**Homo sapiens MAT2B – Methionine adenosyltransferase 2 subunit beta [Q9NZL9] (entries 1 to 247 of 989)**

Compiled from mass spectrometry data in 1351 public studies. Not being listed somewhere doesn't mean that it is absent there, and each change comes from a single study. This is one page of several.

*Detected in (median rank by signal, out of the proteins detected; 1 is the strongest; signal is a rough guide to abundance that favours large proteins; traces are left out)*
• ventricular zone: #120 of 2600 (1 study)
• SCaBER cells: #300 of 5400 (1 study)
• SW1463 cells: #510 of 8600 (1 study)
• EA.hy926 cells: #490 of 7900 (2 studies, 440 to 540)
• trophectoderm-like cells: #550 of 8600 (1 study)
• BT40 cells: #420 of 4600 (1 study)
• mammary epithelial and breast cancer cell lines: #410 of 4300 (1 study)
• neural stem cells: #570 of 8400 (2 studies, 540 to 610)
• lymphoma cell lines: #630 of 9100 (1 study)
• intestine: #360 of 2600 (1 study)
• MEG-01 cells: #630 of 7300 (2 studies, 520 to 750)
• T24 cells: #410 of 3000 (3 studies, 180 to 900)
• MAST109 cells: #700 of 8700 (1 study)
• LP-1 cells: #690 of 8100 (1 study)
• H4 cells: #550 of 5100 (1 study)
• 92-1 cells: #420 of 2900 (1 study)
• skin tumor: #620 of 6500 (1 study)
• kidney tubules: #550 of 5000 (1 study)
• LS180 cells: #830 of 11000 (1 study)
• coronary artery endothelial cells: #510 of 3900 (4 studies, 400 to 950)
• KARPAS-45 cells: #480 of 3400 (1 study)
• LUHMES cells: #570 of 4700 (2 studies, 380 to 760)
• RS4;11 cells: #640 of 5800 (1 study)
• cervical squamous cell carcinoma cells: #680 of 6300 (1 study)
• dentate gyrus: #600 of 4900 (1 study)
• Flp-In 293 cells: #760 of 7700 (1 study)
• neural progenitor cells: #670 of 5700 (5 studies, 510 to 1300)
• iPSC-derived dopaminergic neurons: #830 of 8800 (1 study)
• nasal secretions: #330 of 1400 (1 study)
• medulloblastoma tumor: #820 of 8300 (1 study)
• SK-MEL-2 cells: #740 of 6600 (1 study)
• SEM cells: #820 of 8100 (1 study)
• MV4-11 cells: #750 of 6700 (5 studies, 420 to 1400)
• B-ALL cells: #390 of 1800 (1 study)
• Mast97 cells: #860 of 8700 (1 study)
• U-87 MG cells: #800 of 7400 (3 studies, 700 to 1400)
• EGI-1 cells: #710 of 5800 (1 study)
• Ewing sarcoma cells: #800 of 7300 (1 study)
• CaOV3 cells: #670 of 5000 (1 study)
• mammary xenograft tumor (Homo sapiens with Mus musculus): #850 of 8100 (1 study)
• SKM-1 cells: #740 of 6000 (1 study)
• HCC1937 cells: #610 of 4100 (1 study)
• PLB-985 cells: #740 of 5900 (1 study)
• endothelial colony forming cells: #880 of 8300 (1 study)
• QBI-293 cells: #810 of 7000 (1 study)
• ME-1 cells: #740 of 5800 (1 study)
• lung adenocarcinoma: #680 of 4800 (2 studies, 560 to 800)
• cholangiocytes: #850 of 7500 (1 study)
• EOL-1 cells: #760 of 5900 (1 study)
• MD55A3 cells: #870 of 7700 (1 study)
• medulloblastoma: #870 of 7700 (2 studies, 790 to 960)
• brain endothelial cells: #930 of 8500 (1 study)
• activated CD4+ T cells: #600 of 3400 (1 study)
• PNT1A cells: #740 of 5300 (1 study)
• SW1990 cells: #860 of 7000 (1 study)
• SU-DIPGXIII cells: #520 of 2600 (1 study)
• induced regulatory T cells: #600 of 3500 (1 study)
• dorsal subventricular zone: #290 of 770 (1 study)
• KM12SM cells: #840 of 6700 (1 study)
• mobilized peripheral blood CD34+ cells: #940 of 8300 (1 study)
• rectal cancer: #660 of 4000 (1 study)
• monocyte-derived mature dendritic cells (Homo sapiens with Human alphaherpesvirus 1): #650 of 3900 (1 study)
• internal thoracic artery endothelial cells: #570 of 3000 (1 study)
• HUVEC: #830 of 6300 (6 studies, 710 to 1100)
• OCI-AML2 cells: #820 of 6100 (1 study)
• SNU-423 cells: #860 of 6600 (1 study)
• A2780 cells: #820 of 6100 (4 studies, 700 to 1200)
• lung endothelial cells: #980 of 8500 (1 study)
• monocyte-derived mature dendritic cells: #670 of 3900 (1 study)
• SW620 cells: #870 of 6500 (5 studies, 690 to 1000)
• SIG-M5 cells: #820 of 5800 (1 study)
• A431/CCKBR cells: #640 of 3500 (1 study)
• mature monocyte-derived dendritic cells: #660 of 3800 (1 study)
• NCI-H292 cells: #480 of 2000 (1 study)
• leukemic stem/progenitor cells: #950 of 7800 (1 study)
• ovary: #650 of 3600 (2 studies, 270 to 1000)
• peripheral blood leukocytes: #690 of 4100 (1 study)
• choroid plexus organoids: #870 of 6300 (1 study)
• HPB-ALL cells: #620 of 3200 (1 study)
• small intestine epithelium: #330 of 890 (1 study)
• AML cells: #860 of 6000 (3 studies, 700 to 2000)
• mature monocyte-derived dendritic cells (Homo sapiens with human herpesvirus 1): #680 of 3800 (1 study)
• double-positive cells: #840 of 5800 (1 study)
• umbilical vein endothelial cells: #810 of 5400 (5 studies, 560 to 1200)
• OV81.2 cells: #940 of 7200 (1 study)
• primary hepatocytes: #780 of 4900 (3 studies, 710 to 880)
• colorectal adenoma: #800 of 5200 (2 studies, 780 to 830)
• OCI-AML5 cells: #860 of 5900 (1 study)
• DU145 cells: #890 of 6200 (2 studies, 510 to 1300)
• PEER cells: #660 of 3400 (1 study)
• HBEC3-KT cells: #770 of 4600 (1 study)
• kidney endothelial cells: #1000 of 8500 (1 study)
• UT-7 cells: #870 of 5900 (1 study)
• MNT-1 cells: #860 of 5800 (2 studies, 860 to 870)
• osteosarcoma cells: #960 of 7100 (1 study)
• prostate cancer organoids: #960 of 7100 (1 study)
• MOLT-4 cells: #850 of 5600 (2 studies, 760 to 940)
• VL-17A cells: #890 of 6100 (1 study)
• KYSE-270 cells: #1000 of 8300 (1 study)
• Jurkat cells: #860 of 5600 (19 studies, middle half 670 to 1100)
• MDA-MB-468 cells: #860 of 5600 (5 studies, 730 to 1300)
• medial ganglionic eminence: #320 of 760 (1 study)
• A375R cells: #870 of 5600 (1 study)
• OECM-1 cells: #940 of 6700 (1 study)
• NCH82 cells: #590 of 2600 (1 study)
• KM12C cells: #950 of 6800 (1 study)
• KCNR cells: #1100 of 8700 (1 study)
• AML blasts: #880 of 5800 (2 studies, 640 to 1100)
• monocyte-derived mature dendritic cells (Homo sapiens with Human alphaherpesvirus 2): #720 of 3900 (1 study)
• brain microvascular endothelial cells: #810 of 4900 (5 studies, 680 to 990)
• OPM-2 cells: #1100 of 8100 (1 study)
• high-grade glioma: #690 of 3500 (2 studies, 540 to 830)
• TEX cells: #960 of 6800 (1 study)
• T-REx-293 cells: #990 of 7100 (2 studies, 920 to 1100)
• NB1 cells: #1100 of 8300 (2 studies, 740 to 1400)
• NCI-H660 cells: #1100 of 9500 (1 study)
• hematopoietic stem cells: #700 of 3500 (1 study)
• HD-MB03 cells: #780 of 4300 (2 studies, 540 to 1000)
• HEK293A cells: #780 of 4400 (1 study)
• A549 cells (Homo sapiens with Simian adenovirus Y25 with Severe acute respiratory syndrome coronavirus 2): #950 of 6400 (1 study)
• CD34+ hematopoietic stem/progenitor cells: #990 of 7000 (1 study)
• blood outgrowth endothelial cells: #1100 of 8300 (1 study)
• HSB-2 cells: #690 of 3300 (1 study)
• hTERT RPE-1 cells: #1000 of 7100 (3 studies, 820 to 1400)
• pericytes: #970 of 6500 (1 study)
• iPSC-derived cardiomyocyte differentiation culture: #800 of 4400 (1 study)
• JeKo-1 cells: #900 of 5500 (1 study)
• SUM159PT cells: #900 of 5600 (5 studies, 420 to 1800)
• chronic lymphocytic leukemia cells: #750 of 3800 (3 studies, 420 to 1200)
• bladder cancer cell lines: #840 of 4900 (1 study)
• RPMI-8226 cells: #840 of 4900 (3 studies, 620 to 1200)
• iPSC-derived neuronal cells: #1100 of 7600 (1 study)
• 1BR3-hTERT cells: #1000 of 7400 (1 study)
• ES-2 cells: #850 of 4800 (1 study)
• microglia: #1000 of 7200 (1 study)
• SNU-475 cells: #390 of 1000 (1 study)
• CD8+ CAR-T cells: #980 of 6400 (1 study)
• liver endothelial cells: #1100 of 8400 (1 study)
• MOLT-16 cells: #720 of 3400 (1 study)
• UM-UC-3 cells: #800 of 4100 (2 studies, 690 to 900)
• HEL92.1.7 cells: #950 of 5800 (1 study)
• vertebra: #940 of 5700 (1 study)
• 1321N1 cells: #1300 of 11000 (1 study)
• Ramos cells: #840 of 4500 (5 studies, 630 to 1100)
• lateral ganglionic eminence: #350 of 770 (1 study)
• SW480 cells: #1000 of 6500 (9 studies, middle half 810 to 1100)
• SK-N-BE(2) cells: #1000 of 6600 (2 studies, 850 to 1200)
• H1299 cells: #1100 of 7300 (3 studies, 940 to 1500)
• T cells: #780 of 3700 (7 studies, 640 to 1900)
• IMR-32 cells: #720 of 3200 (1 study)
• AsPC-1 cells: #810 of 4000 (3 studies, 720 to 840)
• SaOS-2 cells: #1100 of 7000 (1 study)
• cardiac endothelial cells: #1200 of 8400 (1 study)
• giant cell tumor of bone cells: #1100 of 7000 (1 study)
• cortical plate: #650 of 2600 (1 study)
• A375 cells: #980 of 5800 (15 studies, middle half 840 to 1100)
• brain: #880 of 4700 (5 studies, 430 to 1500)
• THP-1 cells (Homo sapiens with Semliki Forest virus): #910 of 4900 (1 study)
• Panc-1 cells: #970 of 5600 (8 studies, middle half 940 to 1100)
• ALL-SIL cells: #740 of 3300 (1 study)
• T-ALL cells: #910 of 4800 (2 studies, 810 to 1000)
• HT-29 cells: #1100 of 7100 (6 studies, 680 to 2600)
• iPSC-derived midbrain progenitor cells: #1100 of 6700 (1 study)
• Burkitt lymphoma tumor: #910 of 4900 (1 study)
• intervertebral disc: #490 of 1400 (1 study)
• kidney tubulointerstitium: #1100 of 6800 (1 study)
• pericytes (Homo sapiens with Human immunodeficiency virus 1 with Severe acute respiratory syndrome coronavirus 2): #1100 of 6500 (1 study)
• P12-ICHIKAWA cells: #760 of 3300 (1 study)
• blastocyst: #1000 of 5800 (1 study)
• Kasumi-1 cells: #940 of 5000 (2 studies, 790 to 1100)
• substantia nigra: #920 of 4800 (3 studies, 760 to 1100)
• placenta barrier model: #1100 of 7000 (1 study)
• MEL202 R625G-DEG cells: #1200 of 7900 (1 study)
• MRC-5 cells: #910 of 4700 (2 studies, 660 to 1200)
• THP-1 cells: #880 of 4400 (20 studies, middle half 780 to 1300)
• pericytes (Homo sapiens with Severe acute respiratory syndrome coronavirus 2): #1100 of 6500 (1 study)
• CD4+ T cells: #1200 of 7700 (3 studies, 620 to 2800)
• stem cell-derived islets: #910 of 4700 (1 study)
• SK-MEL-28 cells: #1100 of 7000 (2 studies, 820 to 1400)
• H441 cells: #1200 of 7700 (2 studies, 920 to 1400)
• cardiac organoids: #970 of 5200 (2 studies, 140 to 1800)
• imBMEP-A cells: #790 of 3500 (1 study)
• ovarian clear cell carcinoma cells: #1000 of 6100 (1 study)
• 2-cell embryo: #1000 of 6100 (1 study)
• MM.1S cells: #1000 of 5600 (8 studies, middle half 490 to 1200)
• LM3 cells: #980 of 5300 (1 study)
• colon cancer cells: #1100 of 6100 (1 study)
• pancreatic tumor epithelium: #760 of 3200 (1 study)
• memory T cells: #1000 of 5500 (1 study)
• PSN1 cells: #1300 of 8900 (1 study)
• pancreatic tumor stroma: #600 of 1900 (1 study)
• exocrine pancreas: #1000 of 5800 (2 studies, 850 to 1200)
• SD-1 cells: #1000 of 5700 (1 study)
• MOLM-13 cells: #950 of 4800 (4 studies, 540 to 1100)
• OVSAHO cells: #960 of 5000 (1 study)
• iPSC-derived microglia: #950 of 4800 (4 studies, 690 to 1300)
• medulla oblongata: #740 of 2900 (1 study)
• patient-derived glioblastoma cells: #880 of 4100 (1 study)
• Calu-3 cells: #1200 of 7400 (2 studies, 800 to 1600)
• ovarian tumor: #1200 of 7300 (3 studies, 740 to 1200)
• cancer-associated fibroblasts: #1100 of 6700 (2 studies, 790 to 1500)
• pancreatic stellate cells: #900 of 4200 (1 study)
• iPSC-derived podocytes: #800 of 3400 (1 study)
• JHOC-5 cells: #1100 of 6900 (2 studies, 1000 to 1300)
• endothelial cells: #720 of 2700 (2 studies, 570 to 870)
• cerebral cortex: #1000 of 5500 (5 studies, 860 to 1900)
• LOUCY cells: #840 of 3600 (1 study)
• KM12L4a cells: #1000 of 5600 (1 study)
• RD cells: #1200 of 7700 (2 studies, 600 to 1900)
• SH-SY5Y cells: #1200 of 7100 (15 studies, middle half 940 to 1600)
• HEK293 Flp-In cells: #1300 of 8400 (1 study)
• Caki-2 cells: #640 of 2100 (2 studies, 550 to 730)
• RC-K8 cells: #1200 of 7800 (1 study)
• HCT-15 cells: #1100 of 5900 (2 studies, 980 to 1200)
• A549 cells: #1100 of 6200 (28 studies, middle half 1000 to 1500)
• colon goblet cells: #1200 of 6800 (1 study)
• bone marrow: #870 of 3800 (2 studies, 820 to 930)
• 293T cells (Homo sapiens with Severe acute respiratory syndrome coronavirus 2): #1200 of 7600 (1 study)
• HUVEC-CS cells: #1100 of 5900 (1 study)
• SK-MEL-147 cells: #1300 of 8000 (1 study)
• luminal progenitor cells: #1100 of 5800 (1 study)
• naive T cells: #1000 of 5400 (1 study)
• jejunal mucosa: #1100 of 6400 (1 study)
• thymus: #790 of 3100 (1 study)
• gingival crevicular fluid (Homo sapiens with microbial community): #700 of 2500 (1 study)
• stem cell-derived cerebral organoids: #1100 of 5600 (1 study)
• melanoma: #1200 of 7300 (3 studies, 690 to 1700)
• HEK293T cells: #1000 of 5300 (46 studies, middle half 850 to 1400)
• WM239A cells: #1200 of 7200 (1 study)
• teratoma: #840 of 3400 (1 study)
• frontal cortex: #870 of 3700 (5 studies, 740 to 2100)
• U1 cells (Homo sapiens with Human immunodeficiency virus 1): #1200 of 6400 (1 study)
• aortic endothelial cells: #1100 of 6100 (2 studies, 900 to 1300)
• IMR-90 cells: #1200 of 7500 (1 study)
• neurons: #1100 of 5800 (1 study)
• OCI-AML3 cells: #1000 of 5100 (2 studies, 840 to 1200)
• ECRF24 cells: #830 of 3300 (1 study)
• premotor cortex: #870 of 3700 (1 study)
• SK-OV-3 cells: #950 of 4400 (4 studies, 580 to 1500)
• HEK293 cells: #1100 of 5500 (51 studies, middle half 860 to 1400)
• mature monocyte-derived dendritic cells (Homo sapiens with human herpesvirus 2): #890 of 3800 (1 study)
• prefrontal cortex: #1000 of 5100 (2 studies, 460 to 1600)
• neuroepithelial stem cells: #820 of 3200 (1 study)
• RT-112 cells: #730 of 2600 (2 studies, 380 to 1100)
• colorectal cancer organoids: #1100 of 6200 (3 studies, 1100 to 1700)
• dermal lymphatic endothelial cells: #990 of 4600 (1 study)
• low-density neutrophils: #830 of 3200 (1 study)